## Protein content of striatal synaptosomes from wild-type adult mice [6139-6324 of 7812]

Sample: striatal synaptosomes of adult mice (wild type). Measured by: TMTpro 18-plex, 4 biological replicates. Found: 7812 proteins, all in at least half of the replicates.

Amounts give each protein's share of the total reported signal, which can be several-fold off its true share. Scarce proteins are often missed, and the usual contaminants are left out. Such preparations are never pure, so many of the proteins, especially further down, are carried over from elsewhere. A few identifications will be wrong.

| gene name | protein id | protein name | amount (ppm) |
| --- | --- | --- | --- |
| Ntmt1 | Q8R2U4 | N-terminal Xaa-Pro-Lys N-methyltransferase 1 | 3.9 |
| Znrd2 | P56873 | Protein ZNRD2 | 3.9 |
| Nlrp4a | Q8BU40 | NACHT, LRR and PYD domains-containing protein 4A | 3.9 |
| Gpbp1 | Q6NXH3 | Vasculin | 3.9 |
| Spata33 | Q8C624 | Spermatogenesis-associated protein 33 | 3.9 |
| Mta3 | Q924K8 | Metastasis-associated protein MTA3 | 3.9 |
| Acad10 | Q8K370 | Acyl-CoA dehydrogenase family member 10 | 3.9 |
| Q8CDN1 | Q8CDN1 | Uncharacterized protein C3orf20 homolog | 3.9 |
| Wdr24 | Q8CFJ9 | GATOR2 complex protein WDR24 | 3.9 |
| Lgals9 | O08573 | Galectin-9 | 3.9 |
| Smad5 | P97454 | Mothers against decapentaplegic homolog 5 | 3.9 |
| Def6 | Q8C2K1 | Differentially expressed in FDCP 6 | 3.9 |
| Plat | P11214 | Tissue-type plasminogen activator | 3.9 |
| Oprl1 | P35377 | Nociceptin receptor | 3.9 |
| Lmbr1 | Q9JIT0 | Limb region 1 protein | 3.9 |
| Fhl2 | O70433 | Four and a half LIM domains protein 2 | 3.9 |
| N4bp3 | Q8C7U1 | NEDD4-binding protein 3 | 3.9 |
| Ghdc | Q99J23 | GH3 domain-containing protein | 3.9 |
| Ndor1 | A2AI05 | NADPH-dependent diflavin oxidoreductase 1 | 3.9 |
| Pak4 | Q8BTW9 | Serine/threonine-protein kinase PAK 4 | 3.9 |
| Tmem229a | B9EJI9 | Transmembrane protein 229A | 3.9 |
| Cemip2 | Q5FWI3 | Cell surface hyaluronidase | 3.9 |
| U2surp | Q6NV83 | U2 snRNP-associated SURP motif-containing protein | 3.9 |
| Gnptg | Q6S5C2 | N-acetylglucosamine-1-phosphotransferase subunit gamma | 3.9 |
| Men1 | O88559 | Menin | 3.9 |
| Abcc4 | E9Q236 | ATP-binding cassette sub-family C member 4 | 3.9 |
| Osbpl7 | A2A716 | Oxysterol-binding protein | 3.9 |
| Foxk1 | P42128 | Forkhead box protein K1 | 3.9 |
| Gdpgp1 | Q3TLS3 | GDP-D-glucose phosphorylase 1 | 3.9 |
| Tmem120a | Q8C1E7 | Transmembrane protein 120A | 3.9 |
| Ascc3 | E9PZJ8 | Activating signal cointegrator 1 complex subunit 3 | 3.9 |
| Lurap1 | Q9D6I9 | Leucine rich adaptor protein 1 | 3.9 |
| Dact3 | Q0PHV7 | Dapper homolog 3 | 3.9 |
| Adi1 | Q99JT9 | Acireductone dioxygenase | 3.9 |
| Cfdp1 | O88271 | Craniofacial development protein 1 | 3.9 |
| Ankdd1a | A0A1L1ST07 | Ankyrin repeat and death domain-containing 1A | 3.9 |
| Klhl29 | Q80T74 | Kelch-like protein 29 | 3.9 |
| Slc9a9 | Q8BZ00 | Sodium/hydrogen exchanger 9 | 3.9 |
| Chst2 | Q80WV3 | Carbohydrate sulfotransferase 2 | 3.9 |
| Srbd1 | Q497V5 | S1 RNA-binding domain-containing protein 1 | 3.9 |
| Atp13a2 | Q9CTG6 | Polyamine-transporting ATPase 13A2 | 3.9 |
| Tmem130 | Q6NXM3 | Transmembrane protein 130 | 3.9 |
| Rundc1 | Q0VDN7 | RUN domain-containing protein 1 | 3.9 |
| Mvk | Q9R008 | Mevalonate kinase | 3.9 |
| Tbc1d22a | Q8R5A6 | TBC1 domain family member 22A | 3.8 |
| Smad1 | P70340 | Mothers against decapentaplegic homolog 1 | 3.8 |
| Inpp5e | Q9JII1 | Phosphatidylinositol polyphosphate 5-phosphatase type IV | 3.8 |
| Hapln3 | Q80WM5 | Hyaluronan and proteoglycan link protein 3 | 3.8 |
| Pcdha1 | Q91Y21 | Protocadherin alpha 1 | 3.8 |
| Pon3 | Q62087 | Serum paraoxonase/lactonase 3 | 3.8 |
| Rnf130 | Q8VEM1 | E3 ubiquitin-protein ligase RNF130 | 3.8 |
| Rfx3 | P48381 | Transcription factor RFX3 | 3.8 |
| Pdlim4 | P70271 | PDZ and LIM domain protein 4 | 3.8 |
| Lsm14b | Q8CGC4 | Protein LSM14 homolog B | 3.8 |
| Hal | P35492 | Histidine ammonia-lyase | 3.8 |
| Slc49a4 | Q8BFQ6 | Solute carrier family 49 member 4 | 3.8 |
| Golim4 | Q8BXA1 | Golgi integral membrane protein 4 | 3.8 |
| Dipk1a | Q9D6I7 | Divergent protein kinase domain 1A | 3.8 |
| Frmd5 | Q6P5H6 | FERM domain-containing protein 5 | 3.8 |
| Gm21992 | F7BGR7 | Predicted gene 21992 | 3.8 |
| Ubl7 | Q91W67 | Ubiquitin-like protein 7 | 3.8 |
| Ticrr | Q8BQ33 | Treslin | 3.8 |
| Limk2 | O54785 | LIM domain kinase 2 | 3.8 |
| Antkmt | Q501J2 | Adenine nucleotide translocase lysine N-methyltransferase | 3.8 |
| A2m | Q6GQT1 | Alpha-2-macroglobulin-P | 3.8 |
| Oxld1 | Q9CR10 | Oxidoreductase-like domain-containing protein 1 | 3.8 |
| Slc30a5 | Q8R4H9 | Proton-coupled zinc antiporter SLC30A5 | 3.8 |
| Dnajc28 | Q8VCE1 | DnaJ homolog subfamily C member 28 | 3.8 |
| Stradb | Q8K4T3 | STE20-related kinase adapter protein beta | 3.8 |
| Tmem67 | Q8BR76 | Meckelin | 3.8 |
| Morn4 | Q6PGF2 | MORN repeat-containing protein 4 | 3.8 |
| Ube2e3 | P52483 | Ubiquitin-conjugating enzyme E2 E3 | 3.8 |
| Eps8l2 | Q99K30 | Epidermal growth factor receptor kinase substrate 8-like protein 2 | 3.8 |
| Fto | Q8BGW1 | Alpha-ketoglutarate-dependent dioxygenase FTO | 3.8 |
| Rbm22 | Q8BHS3 | Pre-mRNA-splicing factor RBM22 | 3.8 |
| Szrd1 | Q6NXN1 | SUZ RNA-binding domain-containing | 3.8 |
| Plekha2 | Q9ERS5 | Pleckstrin homology domain-containing family A member 2 | 3.8 |
| Rapgef5 | Q8C0Q9 | Rap guanine nucleotide exchange factor 5 | 3.8 |
| Bche | Q03311 | Cholinesterase | 3.8 |
| Dph1 | Q5NCQ5 | 2-(3-amino-3-carboxypropyl)histidine synthase subunit 1 | 3.8 |
| Smg9 | Q9DB90 | Nonsense-mediated mRNA decay factor SMG9 | 3.8 |
| Nectin3 | Q9JLB9 | Nectin-3 | 3.8 |
| Eif4e2 | Q8BMB3 | Eukaryotic translation initiation factor 4E type 2 | 3.8 |
| Ears2 | Q9CXJ1 | Nondiscriminating glutamyl-tRNA synthetase EARS2, mitochondrial | 3.8 |
| Fmo1 | P50285 | Flavin-containing monooxygenase 1 | 3.8 |
| Mgat5 | Q8R4G6 | Alpha-1,6-mannosylglycoprotein 6-beta-N-acetylglucosaminyltransferase A | 3.8 |
| Itpk1 | Q8BYN3 | Inositol-tetrakisphosphate 1-kinase | 3.8 |
| Rwdd4 | Q9CPR1 | RWD domain-containing protein 4 | 3.8 |
| Pusl1 | A2ADA5 | tRNA pseudouridine synthase-like 1 | 3.8 |
| Naa30 | Q8CES0 | N-alpha-acetyltransferase 30 | 3.8 |
| Cth | Q8VCN5 | Cystathionine gamma-lyase | 3.8 |
| Ppp1r18 | Q8BQ30 | Phostensin | 3.8 |
| Chpf2 | Q3UU43 | Hexosyltransferase | 3.8 |
| Kcnc4 | Q8R1C0 | Voltage-gated potassium channel KCNC4 | 3.8 |
| Def8 | Q99J78 | Differentially expressed in FDCP 8 | 3.8 |
| Ssrp1 | Q08943 | FACT complex subunit SSRP1 | 3.8 |
| Cnot11 | Q9CWN7 | CCR4-NOT transcription complex subunit 11 | 3.8 |
| Lypd6 | Q8BPP5 | Ly6/PLAUR domain-containing protein 6 | 3.8 |
| Sema6d | Q76KF0 | Semaphorin-6D | 3.8 |
| Mlf1 | Q9QWV4 | Myeloid leukemia factor 1 | 3.8 |
| Snx19 | Q6P4T1 | Sorting nexin-19 | 3.8 |
| Hspg2 | E9PZ16 | Basement membrane-specific heparan sulfate proteoglycan core protein | 3.8 |
| Tmem179 | Q8BHH9 | Transmembrane protein 179 | 3.8 |
| Ccdc85b | Q6PDY0 | Coiled-coil domain-containing protein 85B | 3.8 |
| Mtrfr | Q80VP5 | Mitochondrial translation release factor in rescue | 3.8 |
| R3hdm1 | E9Q9Q2 | R3H domain-containing 1 | 3.8 |
| Psen1 | P49769 | Presenilin-1 | 3.8 |
| Sorbs3 | Q9R1Z8 | Vinexin | 3.8 |
| Fcer1g | P20491 | High affinity immunoglobulin epsilon receptor subunit gamma | 3.8 |
| P10404 | P10404 | MLV-related proviral Env polyprotein | 3.8 |
| Fcho1 | Q8K285 | F-BAR domain only protein 1 | 3.8 |
| Tom1l1 | Q923U0 | TOM1-like protein 1 | 3.8 |
| Gpr101 | Q80T62 | Probable G-protein coupled receptor 101 | 3.8 |
| Commd9 | Q8K2Q0 | COMM domain-containing protein 9 | 3.8 |
| Lamc1 | P02468 | Laminin subunit gamma-1 | 3.8 |
| C4a | A0AAQ4VMX2 | Complement C4-A | 3.8 |
| Fbll1 | Q80WS3 | RNA 2'-O-methyltransferase FBLL1 | 3.7 |
| Gtpbp10 | Q8K013 | GTP-binding protein 10 | 3.7 |
| Atp7a | Q64430 | Copper-transporting ATPase 1 | 3.7 |
| Glce | Q9EPS3 | D-glucuronyl C5-epimerase | 3.7 |
| Arhgap6 | O54834 | Rho GTPase-activating protein 6 | 3.7 |
| Apip | Q9WVQ5 | Methylthioribulose-1-phosphate dehydratase | 3.7 |
| Lamb3 | Q61087 | Laminin subunit beta-3 | 3.7 |
| Dmap1 | Q9JI44 | DNA methyltransferase 1-associated protein 1 | 3.7 |
| Nek1 | P51954 | Serine/threonine-protein kinase Nek1 | 3.7 |
| Hspa14 | Q99M31 | Heat shock 70 kDa protein 14 | 3.7 |
| Slitrk3 | Q810B9 | SLIT and NTRK-like protein 3 | 3.7 |
| Aqr | Q8CFQ3 | RNA helicase aquarius | 3.7 |
| Glra3 | Q91XP5 | Glycine receptor subunit alpha-3 | 3.7 |
| Qrich1 | Q3UA37 | Transcriptional regulator QRICH1 | 3.7 |
| Fbxo10 | Q7TQF2 | F-box only protein 10 | 3.7 |
| Mon1b | Q8BMQ8 | Vacuolar fusion protein MON1 homolog B | 3.7 |
| Egln1 | Q91YE3 | Egl nine homolog 1 | 3.7 |
| Hmga1 | P17095 | High mobility group protein HMG-I/HMG-Y | 3.7 |
| Gtdc1 | Q8BW56 | tRNA-queuosine alpha-mannosyltransferase | 3.7 |
| Smpd4 | Q6ZPR5 | Sphingomyelin phosphodiesterase 4 | 3.7 |
| Luc7l | Q9CYI4 | Putative RNA-binding protein Luc7-like 1 | 3.7 |
| Chpt1 | Q8C025 | Cholinephosphotransferase 1 | 3.7 |
| Stambpl1 | Q76N33 | AMSH-like protease | 3.7 |
| Dnajc9 | Q91WN1 | DnaJ homolog subfamily C member 9 | 3.7 |
| Rpa1 | Q8VEE4 | Replication protein A 70 kDa DNA-binding subunit | 3.7 |
| Pde4dip | G3X9L9 | Myomegalin | 3.7 |
| Cibar1 | Q8BP22 | CBY1-interacting BAR domain-containing protein 1 | 3.7 |
| Plcg2 | Q8CIH5 | 1-phosphatidylinositol 4,5-bisphosphate phosphodiesterase gamma-2 | 3.7 |
| Ptar1 | A0A494B9V8 | Protein prenyltransferase alpha subunit repeat-containing 1 | 3.7 |
| Slc9a5 | B2RXE2 | Sodium/hydrogen exchanger 5 | 3.7 |
| B3glct | Q8BHT6 | Beta-1,3-glucosyltransferase | 3.7 |
| Scrn2 | Q8VCA8 | Secernin-2 | 3.7 |
| Thumpd3 | P97770 | tRNA (guanine(6)-N(2))-methyltransferase THUMP3 | 3.7 |
| Ascc1 | Q9D8Z1 | Activating signal cointegrator 1 complex subunit 1 | 3.7 |
| Ephx4 | Q6IE26 | Epoxide hydrolase 4 | 3.7 |
| Kctd13 | Q8BGV7 | BTB/POZ domain-containing adapter for CUL3-mediated RhoA degradation protein 1 | 3.7 |
| Slit3 | Q9WVB4 | Slit homolog 3 protein | 3.7 |
| Sh3bp5l | Q99LH9 | SH3 domain-binding protein 5-like | 3.7 |
| Rps6kb1 | Q8BSK8 | Ribosomal protein S6 kinase beta-1 | 3.7 |
| Snx17 | Q8BVL3 | Sorting nexin-17 | 3.7 |
| Cntnap5c | Q0V8T7 | Contactin-associated protein like 5-3 | 3.7 |
| Ppp1r37 | Q8BKR5 | Protein phosphatase 1 regulatory subunit 37 | 3.7 |
| Mapkap1 | Q8BKH7 | Target of rapamycin complex 2 subunit MAPKAP1 | 3.7 |
| Ttc9c | Q810A3 | Tetratricopeptide repeat protein 9C | 3.7 |
| Ik | Q9Z1M8 | Protein Red | 3.7 |
| Mfsd8 | Q8BH31 | Major facilitator superfamily domain-containing protein 8 | 3.7 |
| Man1a | A0A1W2P788 | alpha-1,2-Mannosidase | 3.7 |
| Pwp1 | Q99LL5 | Periodic tryptophan protein 1 homolog | 3.7 |
| Ric3 | Q8BPM6 | Protein RIC-3 | 3.6 |
| Slc25a53 | A2AF28 | Solute carrier family 25, member 53 | 3.6 |
| Pde7b | E9Q0W7 | Phosphodiesterase | 3.6 |
| Map4k2 | Q61161 | Mitogen-activated protein kinase kinase kinase kinase 2 | 3.6 |
| Trafd1 | Q3UDK1 | TRAF-type zinc finger domain-containing protein 1 | 3.6 |
| Supt16h | Q920B9 | FACT complex subunit SPT16 | 3.6 |
| Reln | Q60841 | Reelin | 3.6 |
| Dvl2 | Q60838 | Segment polarity protein dishevelled homolog DVL-2 | 3.6 |
| Serpina3k | P07759 | Serine protease inhibitor A3K | 3.6 |
| Marchf6 | Q6ZQ89 | E3 ubiquitin-protein ligase MARCHF6 | 3.6 |
| Zhx1 | P70121 | Zinc fingers and homeoboxes protein 1 | 3.6 |
| Acin1 | Q9JIX8 | Apoptotic chromatin condensation inducer in the nucleus | 3.6 |
| C2cd2 | E9Q3C1 | C2 domain-containing protein 2 | 3.6 |
| Nat8f1 | Q9JIZ0 | N-acetyltransferase 8F1 | 3.6 |
| Fbxo45 | Q8K3B1 | F-box/SPRY domain-containing protein 1 | 3.6 |
| Rnf150 | Q5DTZ6 | RING finger protein 150 | 3.6 |
| Pkp2 | Q9CQ73 | Plakophilin-2 | 3.6 |
| Mdga1 | Q0PMG2 | MAM domain-containing glycosylphosphatidylinositol anchor protein 1 | 3.6 |
| Grk5 | Q8VEB1 | G protein-coupled receptor kinase 5 | 3.6 |
| Rnf170 | Q8CBG9 | E3 ubiquitin-protein ligase RNF170 | 3.6 |
| Entpd6 | Q3U0P5 | Ectonucleoside triphosphate diphosphohydrolase 6 | 3.6 |
| Q0VG49 | Q0VG49 | Uncharacterized protein C15orf61 homolog | 3.6 |